Saccharomyces cerevisiae UBP11 Ubiquitin carboxyl-terminal hydrolase 11

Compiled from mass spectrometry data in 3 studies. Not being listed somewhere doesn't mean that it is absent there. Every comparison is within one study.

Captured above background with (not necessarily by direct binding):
* cobalt-affinity pull-downs from UV-irradiated Saccharomyces cerevisiae W303 cells | His-Hsc82 pull-down vs untagged strain pull-down | 2.2× (n=3)
* streptavidin pull-downs of desthiobiotin-labeled proteins from Saccharomyces cerevisiae cells | DestniID-Odc1 proximity labeling vs empty-vector control | quantified only in DestniID-Odc1 (n=3)

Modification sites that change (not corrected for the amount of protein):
* S212 phosphorylation (P36026): Saccharomyces cerevisiae wild-type cells grown in synthetic dextrose complete medium | nitrogen starvation vs exponential growth, wild type | 2.3× lower (n=6)
* S229 phosphorylation (P36026): Saccharomyces cerevisiae wild-type cells grown in synthetic dextrose complete medium | nitrogen starvation vs exponential growth, wild type | 1.5× higher (n=6)